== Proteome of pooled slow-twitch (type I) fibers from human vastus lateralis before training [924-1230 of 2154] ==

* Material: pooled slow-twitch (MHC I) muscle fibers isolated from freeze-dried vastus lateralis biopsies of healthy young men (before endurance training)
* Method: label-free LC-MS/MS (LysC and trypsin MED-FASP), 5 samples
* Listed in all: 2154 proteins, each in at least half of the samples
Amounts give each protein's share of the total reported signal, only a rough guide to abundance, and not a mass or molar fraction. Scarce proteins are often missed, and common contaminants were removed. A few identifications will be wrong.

PLIN5: 26 ppm; CCT4: 26 ppm; CLTB: 26 ppm; PA2G4: 26 ppm; PSMD3: 26 ppm; B2M: 26 ppm; EHD1: 26 ppm; BZW2: 26 ppm; C11orf68: 26 ppm; LSS: 26 ppm.
KGD4: 25 ppm; MIPEP: 25 ppm; ANXA3: 25 ppm; CES2: 25 ppm; EML1: 25 ppm; CEP152: 25 ppm; PRKAA2: 25 ppm; PPP1R7: 25 ppm; FAM162A: 25 ppm; HTRA2: 25 ppm.
BRCC3: 25 ppm, found in 3 of 5; PTRHD1: 25 ppm; FECH: 25 ppm; EZR: 25 ppm; MAPK1: 24 ppm; PSMD6: 24 ppm; TECR: 24 ppm; S100A4: 24 ppm; PPA2: 24 ppm; CHMP4B: 24 ppm.
ARL6IP5: 24 ppm; PSMC1: 24 ppm; GPS1: 24 ppm; AMBP: 24 ppm; CNDP2: 24 ppm; TMOD1: 24 ppm; DSTN: 24 ppm; EIF4B: 24 ppm; RPL23A: 23 ppm; CD59: 23 ppm.
NPLOC4: 23 ppm; TMLHE: 23 ppm; MYL6: 23 ppm; PPP1R12B: 23 ppm; NDUFS7: 23 ppm; SRSF2: 23 ppm; ACOT13: 23 ppm; SDHD: 23 ppm; GRB2: 23 ppm; PRB4: 23 ppm.
DDX39B: 23 ppm; DPT: 23 ppm; HRG: 23 ppm; ALDH7A1: 23 ppm; BLVRA: 22 ppm; LANCL1: 22 ppm; ALDH6A1: 22 ppm; ARMT1: 22 ppm; CIRBP: 22 ppm; TMEM109: 22 ppm.
PANK4: 22 ppm; ADPRS: 22 ppm; IRGQ: 22 ppm; HNRNPDL: 22 ppm; ESYT1: 22 ppm; NONO: 22 ppm; LGALS3: 22 ppm; RPS13: 22 ppm; FXN: 22 ppm; DHRS7B: 22 ppm.
PCCA: 22 ppm; NAMPT: 22 ppm; XRCC6: 22 ppm; UBAC1: 22 ppm; E7EPW1: 22 ppm; NDUFB6: 22 ppm; UBQLN1: 22 ppm; ASS1: 22 ppm; HSD17B8: 22 ppm; GLOD4: 22 ppm.
DDX19B: 21 ppm; PSMD11: 21 ppm; RPS21: 21 ppm; A1BG: 21 ppm; MCTS1: 21 ppm; PML: 21 ppm; PABPC1: 21 ppm; EIF6: 21 ppm; EIF1: 21 ppm; FLNB: 21 ppm.
PPA1: 21 ppm; IMPDH2: 21 ppm; GNPDA1: 21 ppm; PEPD: 21 ppm; NAPA: 21 ppm; ZG16B: 21 ppm; EMD: 21 ppm; TINAGL1: 20 ppm; SRSF7: 20 ppm; RPL7: 20 ppm.
NDUFAF3: 20 ppm; RAB7A: 20 ppm; ASAH1: 20 ppm; MAP2K1: 20 ppm; G3BP1: 20 ppm; CILP: 20 ppm; TRIP10: 20 ppm; S100A11: 20 ppm; MCM6: 20 ppm, found in 3 of 5; FBLN2: 20 ppm.
VPS13C: 20 ppm, found in 3 of 5; CARM1: 20 ppm; PSMD14: 20 ppm; KRT87P: 20 ppm, found in 3 of 5; MAP2K6: 20 ppm; RPS28: 20 ppm; RPL18A: 20 ppm; IGKV2-30: 20 ppm; ABHD11: 20 ppm; ALAD: 20 ppm.
SLIRP: 20 ppm; CTSG: 20 ppm; YWHAH: 20 ppm; KCTD12: 20 ppm; PTMA: 20 ppm; AKR1C1: 20 ppm; MEMO1: 20 ppm; ENDOD1: 20 ppm; RHOA: 20 ppm; HNRNPA0: 20 ppm.
MAP2K2: 20 ppm; MAVS: 19 ppm; ADH1B: 19 ppm; EHBP1L1: 19 ppm; S100A13: 19 ppm; KNG1: 19 ppm; RAB6A: 19 ppm; HNRNPL: 19 ppm; DNAJB2: 19 ppm; NEDD8: 19 ppm.
C8orf82: 19 ppm, found in 4 of 5; PALLD: 19 ppm; SKP1: 19 ppm; FTL: 19 ppm; DDOST: 19 ppm; SET: 19 ppm; RPL27: 19 ppm; DTNA: 19 ppm; UNC45B: 19 ppm; TFE3: 19 ppm.
SBDS: 19 ppm; RPS16: 19 ppm; RPS12: 19 ppm; LRRC39: 19 ppm; GAA: 19 ppm; ABLIM2: 19 ppm; LAMA4: 19 ppm; RAC1/RAC3: 19 ppm; PRKAG1: 19 ppm; PRELP: 19 ppm.
SPRYD4: 19 ppm; RPL23: 19 ppm; MECR: 19 ppm; CZIB: 19 ppm; TBCB: 19 ppm; PSMF1: 19 ppm; RPS19: 18 ppm; NRCAM: 18 ppm; H6PD: 18 ppm; RPS5: 18 ppm.
TFAM: 18 ppm; GPX4: 18 ppm; PDCD5: 18 ppm; FARSA: 18 ppm; APRT: 18 ppm; BDH1: 18 ppm; RPL26/RPL26L1: 18 ppm, found in 4 of 5; TMEM126A: 18 ppm; EIF3E: 18 ppm; PRKCSH: 18 ppm.
FSD2: 18 ppm; ATP6V1B2: 18 ppm; PDK2: 18 ppm; CALD1: 18 ppm; PM20D1: 18 ppm; SNRPG/SNRPGP15: 18 ppm; PDXP: 18 ppm; ILK: 18 ppm; OXSR1: 18 ppm; PFKFB1: 18 ppm.
OSBPL1A: 18 ppm; MT-ND1: 18 ppm; APPL1: 18 ppm; FUNDC2: 18 ppm; CAVIN3: 18 ppm; AARSD1: 18 ppm; VTN: 18 ppm; APOO: 18 ppm; SRI: 18 ppm; PTPA: 18 ppm.
STRAP: 18 ppm; GSTM1: 18 ppm; OPRPN: 18 ppm; MRPS14: 18 ppm; SIRT3: 18 ppm; DIABLO: 18 ppm; CST4: 18 ppm; PCNT: 17 ppm, found in 4 of 5; ARPC2: 17 ppm; RPS15: 17 ppm.
DYNC1I2: 17 ppm; PSMD12: 17 ppm; ARF4: 17 ppm; VPS50: 17 ppm; RPS11: 17 ppm; PRKACG: 17 ppm; FARSB: 17 ppm; EIF3F: 17 ppm; TBC1D17: 17 ppm; TSPO: 17 ppm.
TXNL1: 17 ppm; EIF3K: 17 ppm; IDE: 17 ppm; TBCA: 17 ppm; USP9X: 17 ppm; DNM2: 17 ppm; ANP32A: 17 ppm; RPL13A: 17 ppm; FAH: 17 ppm; ITIH4: 17 ppm.
ALDH3A2: 17 ppm; CPNE1: 17 ppm; CTSB: 16 ppm; RAB18: 16 ppm; ISOC1: 16 ppm; IQGAP1: 16 ppm; XPNPEP1: 16 ppm; LGALS7: 16 ppm; SRSF1: 16 ppm; RAB11B/RAB11A: 16 ppm.
ITIH1: 16 ppm; RPS6KA3: 16 ppm; PDP1: 16 ppm; LARS1: 16 ppm; SEPTIN2: 16 ppm; RPL8: 16 ppm; DCTPP1: 16 ppm; STUB1: 16 ppm; PCBD1: 16 ppm; CPSF1: 16 ppm, found in 4 of 5.
FIS1: 16 ppm; VWA1: 16 ppm; FXR2: 16 ppm; PRMT1: 16 ppm; HSD17B4: 15 ppm; NDUFB1: 15 ppm; SLC37A4: 15 ppm, found in 3 of 5; IGHV3-13: 15 ppm, found in 4 of 5; EDF1: 15 ppm; MYO1C: 15 ppm.
ARHGDIB: 15 ppm; RYR2: 15 ppm; G3BP2: 15 ppm; RPS14: 15 ppm; MXRA7: 15 ppm; GCSH: 15 ppm; MTPN: 15 ppm; MCCC2: 15 ppm; HNRNPC: 15 ppm; VARS1: 15 ppm.
PITRM1: 15 ppm; ETHE1: 15 ppm; YBX1: 15 ppm; MICOS10: 15 ppm; CDK2/CDK3: 15 ppm, found in 3 of 5; PPP1R27: 15 ppm; FAHD1: 15 ppm; SGCB: 15 ppm; RARS1: 15 ppm; SERPING1: 14 ppm.
CLPP: 14 ppm; TPD52L2: 14 ppm; TAGLN: 14 ppm; GLRX5: 14 ppm; NAPRT: 14 ppm; HECTD1: 14 ppm; RPS8: 14 ppm; PIN1: 14 ppm; PPP3CA: 14 ppm; GCDH: 14 ppm.
PLAA: 14 ppm; DHRS7C: 14 ppm; RPL27A: 14 ppm; COPS8: 14 ppm; TIMM50: 14 ppm; KPNA3: 14 ppm; MATR3: 14 ppm; COPS5: 14 ppm; GALK1: 14 ppm; VPS28: 14 ppm.
BPIFB1: 14 ppm; RPL17: 14 ppm; UBQLN4: 14 ppm; YWHAQ: 14 ppm; PLGRKT: 14 ppm; CYRIB: 14 ppm; CAST: 14 ppm.